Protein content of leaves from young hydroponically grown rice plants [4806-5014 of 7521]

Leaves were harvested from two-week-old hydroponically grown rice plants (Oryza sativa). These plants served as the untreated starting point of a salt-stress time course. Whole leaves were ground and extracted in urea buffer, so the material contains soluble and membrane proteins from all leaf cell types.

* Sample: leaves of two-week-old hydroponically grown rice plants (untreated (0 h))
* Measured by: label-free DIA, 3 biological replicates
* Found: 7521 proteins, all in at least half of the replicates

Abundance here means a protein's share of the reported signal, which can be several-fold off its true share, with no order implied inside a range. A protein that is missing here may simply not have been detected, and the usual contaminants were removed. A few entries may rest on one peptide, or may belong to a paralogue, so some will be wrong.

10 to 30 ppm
symbol	protein name
ABCG37	ABC transporter G family member 37
B9G2T9	cDNA clone:J013084C05, full insert sequence
BC1L4	COBRA-like protein 3
CBL6/CBL3	Calcineurin B-like protein 6
CML27	Probable calcium-binding protein CML27
COI2	Coronatine-insensitive protein homolog 2
CPR2	NADPH--cytochrome P450 reductase 2
CSN5	COP9 signalosome complex subunit 5
DAHPS1	Phospho-2-dehydro-3-deoxyheptonate aldolase 1, chloroplastic
DRB1	Double-stranded RNA-binding protein 1
EXPB6	Expansin-B6
GRXS10	Monothiol glutaredoxin-S10
HSP17.9A	17.9 kDa class I heat shock protein
HSP17.9B	17.9 kDa heat shock protein 2
ILL9	IAA-amino acid hydrolase ILR1-like 9
LOC_Os03g04440	Expressed protein
MPK14	Mitogen-activated protein kinase 14
MTP1	Metal tolerance protein 1
OJ1014_E09.29-2	Pyruvate kinase
OJ1124_D06.11-1	Metallo-beta-lactamase-like
OJ1217B09.2	FH protein interacting protein FIP1
OJ1224_G08.19-1	Os08g0332700 protein
OJ1353_F08.16-1	aminocyclopropanecarboxylate oxidase
OJ1634_B10.107	Os07g0599000 protein
Os01g0155400	Os01g0155400 protein
Os01g0170600	Os01g0170600 protein
Os01g0186700	Os01g0186700 protein
Os01g0200500	Nuclear pore complex protein NUP35
Os01g0242500	D-aminoacyl-tRNA deacylase
Os01g0269000	hydroxymethylglutaryl-CoA lyase
Os01g0618400	DEAD-box ATP-dependent RNA helicase 25
Os01g0687800	L-gulonolactone oxidase
Os01g0730300	Trehalose 6-phosphate phosphatase
Os01g0763700	Os01g0763700 protein
Os01g0771100	Mitochondrial glycoprotein family protein-like
Os01g0833200	Homoserine dehydrogenase-like
Os01g0833700	Coatomer subunit delta-3
Os01g0939400	Os01g0939400 protein
Os01g0978400	Cinnamoyl CoA reductase
Os02g0113300	Os02g0113300 protein
Os02g0115600	Heat shock factor protein hsf8-like
Os02g0184000	S-acyltransferase
Os02g0206100	Glycosyltransferase
Os02g0221800	Os02g0221800 protein
Os02g0469900	Glutathione S-transferase GST16-like protein
Os02g0490500	Glycosyltransferase
Os02g0539500	Os02g0539500 protein
Os02g0560450	COX assembly mitochondrial protein
Os02g0564000	glutathione transferase
Os02g0564100	PHD finger protein ALFIN-LIKE 7
Os02g0565000	6b-interacting protein 1
Os02g0582900	Os02g0582900 protein
Os02g0586500	Small nuclear ribonucleoprotein Sm D1
Os02g0643000	Os02g0643000 protein
Os02g0697700	Os02g0697700 protein
Os02g0766000	Os02g0766000 protein
Os02g0768700	Os02g0768700 protein
Os02g0783000	Pectinesterase
Os03g0127700	Os03g0127700 protein
Os03g0136800	Os03g0136800 protein
Os03g0199000	Os03g0199000 protein
Os03g0223700	Os03g0223700 protein
Os03g0237600	Os03g0237600 protein
Os03g0289800	Os03g0289800 protein
Os03g0311300	Os03g0311300 protein
Os03g0316900	Os03g0316900 protein
Os03g0397600	Os03g0397600 protein
Os03g0618300	Os03g0618300 protein
Os03g0700400	Putative linoleate 9S-lipoxygenase 3
Os03g0729100	Os03g0729100 protein
Os03g0784900	Os03g0784900 protein
Os03g0807900	Os03g0807900 protein
Os03g0811700	Os03g0811700 protein
Os03g0829100	Os03g0829100 protein
Os04g0244800	OSJNBa0091C12.3 protein
Os04g0272700	Glycosyltransferase
Os04g0276600	Os04g0276600 protein
Os04g0337201	Os04g0337201 protein
Os04g0354600	Fatty acyl-CoA reductase
Os04g0412000	Os04g0412000 protein
Os04g0428900	COP9 signalosome complex subunit 8
Os04g0430200	Os04g0430200 protein
Os04g0438300	OSJNBa0006B20.18 protein
Os04g0446200	Os04g0446200 protein
Os04g0492400	OJ990528_30.4 protein
Os04g0561600	Os04g0561600 protein
Os04g0628600	Os04g0628600 protein
Os04g0639100	Os04g0639100 protein
Os04g0661700	Os04g0661700 protein
Os04g0671100	Probable adenylate kinase 6, chloroplastic
Os04g0692200	Os04g0692200 protein
Os05g0103600	Ankyrin protein
Os05g0117500	Os05g0117500 protein
Os05g0228000	Os05g0228000 protein
Os05g0292200	Os05g0292200 protein
Os05g0346500	mannosyl-glycoprotein endo-beta-N-acetylglucosaminidase
Os05g0390100	Os05g0390100 protein
Os05g0401000	Os05g0401000 protein
Os05g0419000	Os05g0419000 protein
Os05g0453700	Os05g0453700 protein
Os05g0481600	NADH dehydrogenase [ubiquinone] 1 alpha subcomplex subunit 1
Os05g0562300	'putative heat shock protein, hsp40
Os06g0115200	Os06g0115200 protein
Os06g0128200	LIMR family protein Os06g0128200
Os06g0142700	Cytochrome c oxidase subunit Vb
Os06g0216700	Glycine-rich protein-like
Os06g0242000	Os06g0242000 protein
Os06g0308800	LYST-interacting protein LIP5
Os06g0496000	AlphaSNBP(B)-like
Os06g0643500	Cell wall protein
Os06g0698785	Choline monooxygenase, chloroplastic
Os06g0711900	Os06g0711900 protein
Os06g0714500	Os06g0714500 protein
Os07g0100300	Os07g0100300 protein
Os07g0150500	Os07g0150500 protein
Os07g0281700	Putative aldehyde oxidase-like protein
Os07g0608100	Os07g0608100 protein
Os07g0628700	Os07g0628700 protein
Os07g0637300	Protein-serine/threonine kinase
Os08g0107500	Os08g0107500 protein
Os08g0299200	Os08g0299200 protein
Os08g0401800	Phospholipase D
Os08g0425800	Os08g0425800 protein
Os08g0506700	Os08g0506700 protein
Os09g0322200	Os09g0322200 protein
Os09g0394100	Malonyl-CoA decarboxylase, mitochondrial (MCD)
Os09g0446200	Gamma-tubulin complex component
Os09g0462100	Os09g0462100 protein
Os09g0473966	Os09g0473966 protein
Os09g0498600	Os09g0498600 protein
Os10g0533100	Os10g0533100 protein
Os10g0548400	Os10g0548400 protein
Os10g0558900	Os10g0558900 protein
Os11g0303600	Flavonoid O-methyltransferase-like protein Os11g0303600
Os12g0114500	Non-specific lipid-transfer protein 4
Os12g0169000	Os12g0169000 protein
Os12g0563500	Os12g0563500 protein
OSJNBa0010I09.10	Uncharacterized protein
OSJNBa0041M06.2	OSJNBa0041M06.2 protein
OSJNBa0079G12.5	Os03g0733332 protein
OSJNBb0002J11.18	OSJNBb0002J11.18 protein
OSJNBb0008G24.26	Amidophosphoribosyltransferase
OSJNBb0016H12.28	DUF7798 domain-containing protein
OSJNBb0021G19.8	Expressed protein
OSJNBb0093E13.1	Os03g0784400 protein
OsJ_01236	Rab proteins geranylgeranyltransferase component
OsJ_01370	Zinc finger HypF-type domain-containing protein
OsJ_03210	Histone-binding protein RBBP4 N-terminal domain-containing protein
OsJ_04339	Uncharacterized protein
OsJ_04591	Uncharacterized protein
OsJ_05342	Nucleoporin-like protein
OsJ_05521	Sulfurtransferase
OsJ_05677	Uncharacterized protein
OsJ_08386	AAA+ ATPase domain-containing protein
OsJ_09163	Uncharacterized protein
OsJ_09899	DExH-box ATP-dependent RNA helicase DExH14
OsJ_10057	CTLH domain-containing protein
OsJ_10360	RING-type domain-containing protein
OsJ_10435	Uncharacterized protein
OsJ_10639	Association with the SNF1 complex (ASC) domain-containing protein
OsJ_13060	Nudix hydrolase domain-containing protein
OsJ_13497	OSJNBa0068L06.9 protein
OsJ_15109	Agmatine deiminase
OsJ_15570	Uncharacterized protein
OsJ_16314	N-acetyltransferase domain-containing protein
OsJ_16568	Uncharacterized protein
OsJ_16812	CAP-Gly domain-containing protein
OsJ_16861	Mitochondrial import inner membrane translocase subunit
OsJ_17914	Pre-mRNA-splicing factor Syf1-like N-terminal HAT-repeats domain-containing protein
OsJ_18395	Uncharacterized protein
OsJ_18727	arginyltransferase
OsJ_19548	GB1/RHD3-type G domain-containing protein
OsJ_19720	SET domain-containing protein
OsJ_19970	glutamate formimidoyltransferase
OsJ_21501	Uncharacterized protein
OsJ_24815	Amine oxidase
OsJ_26085	DNA-directed RNA polymerase
OsJ_26663	Uncharacterized protein
OsJ_26871	serine--tRNA ligase
OsJ_27295	Uncharacterized protein
OsJ_27892	Uncharacterized protein
OsJ_28442	Uncharacterized protein
OsJ_29075	Uncharacterized protein
OsJ_30517	S1 motif domain-containing protein
OsJ_31768	O-fucosyltransferase family protein
OsJ_31949	HD domain-containing protein
OsJ_32047	Trafficking protein particle complex subunit 13
OsJ_33362	Dirigent protein
OsJ_34176	AB hydrolase-1 domain-containing protein
OsJ_34421	PPIase cyclophilin-type domain-containing protein
OsJ_36644	Heparanase-like protein 1
OsJ_36669	Peptidase A1 domain-containing protein
P0033D06.18	Agenet domain-containing protein
P0419B01.29-1	non-specific serine/threonine protein kinase
P0419C03.10-2	MACPF domain-containing protein
P0450B04.3-1	Cytochrome P450 71C4
P0450E05.15-1	FAD-dependent oxidoreductase domain-containing protein 1
P0470D12.109	60S ribosome subunit biogenesis protein NIP7 homolog
P0492E07.122	Mitochondrial inner membrane translocating protein-like protein
P0705E11.10	Uncharacterized protein
PP2C13	Probable protein phosphatase 2C member 13, mitochondrial
PRMT5	Protein arginine N-methyltransferase 5
Q0IZF4	ATP-binding cassette transporter
RFC3	Replication factor C subunit 3
RSZ23	Serine/arginine-rich splicing factor RSZ23
SECY	Preprotein translocase subunit SECY, chloroplastic
TFIIAy	Transcription initiation factor IIA subunit 2
TGA2.3	Transcription factor TGA2.3
YSL6	Probable metal-nicotianamine transporter YSL6